Title: EPM2AIP1, EPM2A-interacting protein 1, Homo sapiens (entries 1 to 228 of 457)

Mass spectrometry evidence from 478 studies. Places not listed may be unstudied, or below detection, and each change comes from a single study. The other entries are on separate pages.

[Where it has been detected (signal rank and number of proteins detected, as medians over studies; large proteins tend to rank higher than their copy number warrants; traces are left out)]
* OPM-2 cells — no. 370 of 8100 (1 study)
* LP-1 cells — no. 650 of 8100 (1 study)
* dentate gyrus — no. 600 of 4900 (1 study)
* medulloblastoma tumor — no. 980 of 8300 (1 study)
* medulloblastoma — no. 960 of 7700 (2 studies, 950 to 960)
* prostate tumor orthograft (Homo sapiens with Mus musculus) — no. 670 of 3000 (1 study)
* midbrain organoids — no. 840 of 4400 (2 studies, 470 to 1200)
* neurons — no. 1000 of 5800 (1 study)
* differentiated neurons — no. 840 of 3200 (1 study)
* pancreatic neuroendocrine neoplasm — no. 1300 of 7000 (1 study)
* iPSC-derived midbrain progenitor cells — no. 1300 of 6700 (1 study)
* LGG275 astrocytoma cells — no. 1100 of 5300 (1 study)
* Mast97 cells — no. 1500 of 8700 (1 study)
* cortical neurons — no. 770 of 2200 (1 study)
* cortical organoids — no. 1200 of 4900 (4 studies, 690 to 1300)
* cortical plate — no. 850 of 2600 (1 study)
* double-positive cells — no. 1300 of 5800 (1 study)
* iPSC-derived neural cells — no. 1500 of 8300 (1 study)
* MAST109 cells — no. 1600 of 8700 (1 study)
* perirhinal cortex — no. 1200 of 4900 (1 study)
* iPSC-derived neurons — no. 1500 of 6900 (5 studies, 1100 to 3100)
* SaOS-2 cells — no. 1400 of 5400 (2 studies, 1300 to 1500)
* teratoma — no. 1100 of 3400 (1 study)
* iPSC-derived midbrain dopaminergic neurons — no. 1500 of 6800 (2 studies, 1400 to 1700)
* 22Rv1 cells — no. 1400 of 6000 (5 studies, 830 to 2100)
* WaGa cells (Homo sapiens with Merkel cell polyomavirus) — no. 1200 of 4200 (1 study)
* skin tumor — no. 1500 of 6500 (1 study)
* stem cell-derived cardiomyocyte aggregates — no. 1200 of 4000 (1 study)
* iPSC-derived neuronal cells — no. 1700 of 7600 (1 study)
* cerebral organoids — no. 1600 of 6500 (6 studies, 1400 to 2800)
* telencephalic organoids — no. 1500 of 5900 (1 study)
* patient-derived glioblastoma cells — no. 1400 of 4100 (1 study)
* thymus — no. 1200 of 3100 (1 study)
* PeTa cells — no. 1300 of 3700 (1 study)
* iPSC-derived cortical neurons — no. 1600 of 5500 (2 studies, 1100 to 2100)
* pluripotent stem cell-derived neurons — no. 1400 of 4100 (1 study)
* COR-L24 cells — no. 2000 of 8500 (1 study)
* lentoid bodies — no. 2100 of 8700 (1 study)
* fibroblasts (Homo sapiens with Human betaherpesvirus 5) — no. 1800 of 6900 (1 study)
* articular chondrocytes — no. 1900 of 7200 (1 study)
* KCNR cells — no. 2100 of 8700 (1 study)
* retinal pigment epithelium — no. 1900 of 7100 (1 study)
* LNCaP cells — no. 1800 of 6000 (7 studies, 900 to 2600)
* cerebellum — no. 1400 of 3700 (4 studies, 910 to 1800)
* cardiac microtissues — no. 1300 of 2800 (1 study)
* KYSE-270 cells — no. 2200 of 8300 (1 study)
* entorhinal cortex — no. 1600 of 4800 (1 study)
* hippocampal graft (Homo sapiens with Mus musculus) — no. 2100 of 7600 (1 study)
* ventricular zone — no. 1200 of 2600 (1 study)
* Merkel cell carcinoma xenograft tumor (Homo sapiens with Mus musculus) — no. 2500 of 11000 (1 study)
* iPSC-derived podocytes — no. 1400 of 3400 (1 study)
* LNCaP AI cells — no. 2000 of 6700 (1 study)
* skeletal muscle fibers — no. 1400 of 3200 (1 study)
* iPSC-derived retinal pigment epithelium — no. 2200 of 7600 (1 study)
* cervical squamous cell carcinoma cells — no. 2000 of 6300 (1 study)
* pancreatic islets — no. 1800 of 5200 (2 studies, 1600 to 2000)
* white matter — no. 1800 of 5200 (2 studies, 1600 to 2000)
* temporal cortex — no. 1800 of 4800 (2 studies, 1500 to 2000)
* neural stem cell spheroids — no. 1300 of 2600 (1 study)
* cholangiocytes — no. 2200 of 7500 (1 study)
* thyroid gland — no. 1700 of 4100 (2 studies)
* TT cells — no. 2300 of 8100 (1 study)
* iPSC-derived dopaminergic neurons — no. 2400 of 8800 (1 study)
* cardiac organoids — no. 1900 of 5200 (2 studies, 1400 to 2400)
* MRC-5 cells — no. 2100 of 5900 (1 study)
* umbilical vein endothelial cells — no. 2100 of 5900 (3 studies, 1000 to 4200)
* Hs 578T cells — no. 2000 of 5500 (1 study)
* VCaP cells — no. 2100 of 6300 (2 studies, 1800 to 2500)
* fibroblasts — no. 2200 of 6800 (3 studies, 1800 to 3900)
* brain organoids (Homo sapiens with Oropouche virus) — no. 2000 of 5200 (1 study)
* MRC-5 cells (Homo sapiens with Simian adenovirus Y25 with Severe acute respiratory syndrome coronavirus 2) — no. 2100 of 5900 (1 study)
* kidney organoids — no. 1700 of 3800 (2 studies, 1400 to 2000)
* Ishikawa cells — no. 2300 of 6800 (1 study)
* paraganglioma — no. 1600 of 3500 (1 study)
* BT-474 cells — no. 2200 of 6100 (3 studies, 2000 to 4500)
* Ramos cells — no. 2300 of 6800 (1 study)
* premotor cortex — no. 1700 of 3700 (1 study)
* T47D cells — no. 2000 of 5200 (6 studies, 1600 to 3300)
* heart left ventricle — no. 2300 of 6800 (2 studies, 2100 to 2500)
* skeletal muscle myotubes — no. 1700 of 3300 (1 study)
* CA1 region of hippocampus — no. 2100 of 5300 (1 study)
* adipose-derived stem cells — no. 1600 of 3100 (1 study)
* iPSC-derived cardiomyocytes — no. 2300 of 6000 (7 studies, 900 to 4500)
* frontal lobe — no. 1600 of 3000 (1 study)
* MKL-1 cells (Homo sapiens with Merkel cell polyomavirus) — no. 1800 of 3900 (1 study)
* iPSC-derived astrocytes — no. 2500 of 6800 (4 studies, 2300 to 3600)
* SH-SY5Y cells — no. 2600 of 7500 (13 studies, middle half 2100 to 3400)
* foreskin fibroblasts — no. 2600 of 7200 (1 study)
* EA.hy926 cells — no. 2700 of 7900 (2 studies, 1900 to 3500)
* OCI-Ly1 cells — no. 2700 of 7900 (1 study)
* pancreatic β-like cell spheroids — no. 1500 of 2400 (1 study)
* GAMG cells — no. 2600 of 7000 (2 studies, 1700 to 3500)
* ARPE-19 cells — no. 2800 of 8300 (1 study)
* prefrontal cortex — no. 2800 of 8500 (1 study)
* NBL-S cells — no. 1900 of 3900 (1 study)
* TIG-3 cells — no. 2500 of 6700 (1 study)
* MCF7 and T47D cells — no. 2700 of 7400 (1 study)
* bone marrow stromal stem cells — no. 1900 of 3700 (1 study)
* PNT1A cells — no. 2300 of 5300 (1 study)
* olfactory bulb — no. 1800 of 3000 (2 studies, 1500 to 2000)
* ovarian tumor — no. 2700 of 7300 (3 studies, 2300 to 3100)
* brainstem — no. 2000 of 4000 (1 study)
* left ventricle — no. 2400 of 5600 (4 studies, 2300 to 3900)
* thyroid — no. 1500 of 2200 (1 study)
* NB1 cells — no. 3000 of 8300 (2 studies, 1800 to 4200)
* induced neurons — no. 2900 of 7600 (3 studies, 1900 to 3900)
* BJ fibroblasts — no. 1600 of 2500 (1 study)
* endometrium — no. 2100 of 4000 (1 study)
* ovary — no. 2000 of 3600 (2 studies, 1500 to 2400)
* mobilized peripheral blood CD34+ cells — no. 3000 of 8300 (1 study)
* iPSC-derived cardiac cells — no. 2700 of 6800 (1 study)
* DKFZ-BT66 cells — no. 2500 of 5700 (1 study)
* mammary epithelial and breast cancer cell lines — no. 2200 of 4300 (1 study)
* heart — no. 2200 of 4200 (3 studies, 1200 to 2900)
* myoblasts (Homo sapiens with Zika virus) — no. 1900 of 3300 (1 study)
* kidney cortex — no. 2600 of 6200 (1 study)
* occipital cortex — no. 2100 of 3800 (1 study)
* brain — no. 2400 of 4900 (4 studies, 1200 to 2900)
* adrenal gland — no. 2800 of 6900 (2 studies, 2100 to 3500)
* neuroepithelial stem cells — no. 1900 of 3200 (1 study)
* liver sinusoidal endothelial cells — no. 2800 of 6800 (1 study)
* HFFF-TERT fibroblasts (Homo sapiens with human cytomegalovirus) — no. 2600 of 5800 (1 study)
* cytotrophoblast progenitor cells — no. 1800 of 2900 (1 study)
* neural progenitor cells — no. 2900 of 7300 (3 studies, 1600 to 3500)
* astrocytes — no. 2400 of 4800 (2 studies, 2300 to 2500)
* hippocampus — no. 2400 of 4700 (2 studies, 2200 to 2600)
* hESC-derived organoids — no. 3000 of 7200 (1 study)
* IMR-90 cells — no. 3000 of 7500 (1 study)
* myoblasts — no. 2000 of 3400 (1 study)
* glioblastoma tumor — no. 2000 of 3100 (1 study)
* NCI-H1975 cells — no. 3200 of 7900 (1 study)
* myocardium — no. 2700 of 6000 (1 study)
* MCF-7 cells — no. 2800 of 6400 (20 studies, middle half 2500 to 3600)
* prostate cancer cells — no. 3500 of 9600 (1 study)
* BT-549 cells — no. 2500 of 4800 (1 study)
* right atrium — no. 2600 of 5200 (2 studies, 2500 to 2700)
* DLD-1 cells — no. 3500 of 8900 (3 studies, 1100 to 4700)
* Ewing sarcoma xenograft tumors (Homo sapiens with Mus musculus) — no. 2800 of 5600 (1 study)
* exocrine pancreas parenchyma — no. 2800 of 5900 (1 study)
* cartilage chondrocytes — no. 2100 of 3100 (1 study)
* placental villi (Homo sapiens with Zika virus) — no. 2100 of 3200 (1 study)
* melanoma — no. 3200 of 7400 (2 studies, 2600 to 3800)
* lung — no. 3700 of 9800 (2 studies)
* high-grade glioma — no. 2600 of 4600 (1 study)
* MDA-MB-231 cells — no. 3100 of 6700 (10 studies, middle half 2700 to 3800)
* NCI-H660 cells — no. 3700 of 9500 (1 study)
* astrocytes (Homo sapiens with Human immunodeficiency virus 1 with Severe acute respiratory syndrome coronavirus 2) — no. 2800 of 5600 (1 study)
* KGN cells — no. 2400 of 4100 (1 study)
* astrocytes (Homo sapiens with Severe acute respiratory syndrome coronavirus 2) — no. 2800 of 5600 (1 study)
* kidney tubular epithelial cells — no. 3600 of 9200 (1 study)
* organotypic epidermis — no. 3100 of 6700 (1 study)
* hepatic stellate cells — no. 3100 of 6400 (1 study)
* hTERT RPE-1 cells — no. 3200 of 7100 (3 studies, 2200 to 3300)
* LM2 cells — no. 3300 of 7400 (1 study)
* BT40 cells — no. 2600 of 4600 (1 study)
* PC-3 cells — no. 3100 of 6400 (7 studies, 2300 to 5100)
* anterior lens capsule — no. 2900 of 5500 (1 study)
* pancreatic duct-like organoids — no. 2700 of 5000 (2 studies, 2300 to 3200)
* cerebral cortex — no. 2900 of 5500 (4 studies, 1700 to 3500)
* lung tumor — no. 3000 of 5800 (2 studies, 2700 to 3300)
* left atrium — no. 2900 of 5300 (1 study)
* frontal cortex — no. 2400 of 3700 (3 studies, 1800 to 3100)
* placental villi — no. 2200 of 3200 (1 study)
* iPSC-derived myoblasts — no. 3000 of 5700 (1 study)
* synovial membrane — no. 3300 of 7000 (1 study)
* iPSC-derived endothelial cells — no. 3300 of 6700 (1 study)
* dermal fibroblasts — no. 3200 of 6400 (3 studies, 2600 to 4700)
* HUVEC — no. 3700 of 8500 (3 studies, 3400 to 5600)
* right atrial appendage — no. 2500 of 3900 (1 study)
* honeycomb cyst airway — no. 2400 of 3500 (1 study)
* skin fibroblasts — no. 3400 of 7300 (2 studies, 2300 to 4600)
* DKFZ-BT40 cells — no. 3000 of 5600 (1 study)
* pericytes — no. 3300 of 6500 (1 study)
* stem cell-derived islets — no. 2800 of 4700 (1 study)
* SW480 cells — no. 3700 of 8200 (4 studies, 3200 to 5800)
* lung adenocarcinoma cells — no. 3400 of 7100 (2 studies, 2700 to 4100)
* limbal epithelial stem cells — no. 2600 of 4100 (1 study)
* CD34+ hematopoietic stem/progenitor cells — no. 3400 of 7000 (1 study)
* bronchial epithelial cells — no. 2500 of 3700 (1 study)
* breast tumor — no. 2900 of 4900 (3 studies, 2400 to 3100)
* SK-N-BE(2) cells — no. 3600 of 7600 (1 study)
* RPE1 cells — no. 2900 of 5100 (2 studies, 2900 to 3000)
* HFFF-TERT fibroblasts — no. 3400 of 6900 (2 studies, 3200 to 3600)
* HFFF-TERT fibroblasts (Homo sapiens with Vaccinia virus) — no. 3400 of 6900 (2 studies, 3300 to 3600)
* SCaBER cells — no. 3000 of 5400 (1 study)
* skin — no. 2500 of 3700 (3 studies, 700 to 3600)
* neural stem cells — no. 3800 of 8400 (2 studies, 3500 to 4100)
* prostate cancer organoids — no. 3500 of 7100 (1 study)
* bone marrow plasma cells — no. 3200 of 5900 (1 study)
* iPSC-derived astrocytes (Homo sapiens with JC polyomavirus) — no. 3600 of 7600 (1 study)
* embryonic stem cells — no. 4000 of 9300 (2 studies, 3500 to 4500)
* 1321N1 cells — no. 4400 of 11000 (1 study)
* breast — no. 3600 of 7300 (1 study)
* dental pulp stem cells — no. 2800 of 4400 (1 study)
* U2OS cells — no. 3600 of 7200 (8 studies, middle half 2700 to 4600)
* embryoid bodies — no. 3600 of 7200 (1 study)
* JeKo-1 cells — no. 3200 of 5500 (1 study)
* interventricular septum — no. 3200 of 5400 (1 study)
* HT-1080 cells — no. 3900 of 8200 (3 studies, 3000 to 4200)
* 1BR3-hTERT cells — no. 3700 of 7400 (1 study)
* glioblastoma cells — no. 3700 of 7200 (3 studies, 2400 to 3800)
* SiHa cells (Homo sapiens with Human papillomavirus type 16) — no. 2700 of 3900 (1 study)
* kidney tubulointerstitium — no. 3600 of 6800 (1 study)
* mesenchymal stem cells — no. 3600 of 6900 (2 studies, 3500 to 3700)
* HFF-1 cells (Homo sapiens with Human betaherpesvirus 5) — no. 3100 of 5100 (1 study)
* A549-ACE2 cells (Homo sapiens with Severe acute respiratory syndrome coronavirus 2) — no. 3500 of 6300 (1 study)
* A549-ACE2 cells — no. 3500 of 6300 (1 study)
* LX-2 cells — no. 3800 of 7300 (2 studies, 3600 to 3900)
* tumor — no. 3500 of 6200 (1 study)
* KG-1a cells — no. 3400 of 6000 (1 study)
* craniopharyngioma — no. 3200 of 5300 (1 study)
* pancreatic stroma — no. 3200 of 5300 (1 study)
* hepatocytes — no. 2800 of 4100 (1 study)
* K562 cells — no. 3700 of 6900 (17 studies, middle half 2900 to 4000)
* blood outgrowth endothelial cells — no. 4100 of 8300 (1 study)
* BJ-5ta cells — no. 3600 of 6400 (1 study)
* granulosa cells — no. 3400 of 5700 (1 study)
* pancreatic tumor — no. 4100 of 8200 (2 studies, 3300 to 4800)
* choroid plexus organoids — no. 3600 of 6300 (1 study)
* MD55A3 cells — no. 3900 of 7700 (1 study)
* pancreatic cancer cells — no. 3600 of 6300 (1 study)
* brain microvascular endothelial cells — no. 3100 of 4900 (3 studies, 2800 to 3500)
* Ewing sarcoma cells — no. 3900 of 7300 (1 study)
* SW620 cells — no. 4000 of 7900 (1 study)
* SW1463 cells — no. 4200 of 8600 (1 study)
* urinary bladder — no. 3100 of 4600 (1 study)
* TEX cells — no. 3800 of 6800 (1 study)
* fibroblasts (Homo sapiens with Murine respirovirus) — no. 3900 of 7300 (1 study)